**Ddx23 – RNA helicase, Cricetulus griseus**

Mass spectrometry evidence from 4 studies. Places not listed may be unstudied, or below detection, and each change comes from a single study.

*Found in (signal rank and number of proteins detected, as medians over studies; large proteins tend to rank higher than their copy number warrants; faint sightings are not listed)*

CHO-K1GS cells | no. 290 of 4700 (1 study)
CHO-K1 cells | no. 540 of 4400 (3 studies, 370 to 1100)
CHO cells | no. 640 of 1100 (1 study)